ACTN1 Actinin alpha 1, Felis catus [A0ABI8ADT8]

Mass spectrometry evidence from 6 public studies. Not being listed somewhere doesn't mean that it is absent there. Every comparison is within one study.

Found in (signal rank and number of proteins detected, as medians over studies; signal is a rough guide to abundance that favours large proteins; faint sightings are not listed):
- brain  #56 of 1300 (1 study)
- renal medulla  #130 of 2400 (1 study)
- renal cortex  #160 of 2600 (1 study)
- skeletal muscle  #460 of 2100 (1 study)
- adipose tissue  #220 of 350 (1 study)
- blood serum  #520 of 1600 (1 study)
- connective tissue  #620 of 1800 (1 study)
- oocytes  #1500 of 3200 (1 study)

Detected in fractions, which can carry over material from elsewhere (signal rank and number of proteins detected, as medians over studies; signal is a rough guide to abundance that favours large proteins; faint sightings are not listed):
- kidney, amyloid fibril extract  #72 of 390 (1 study)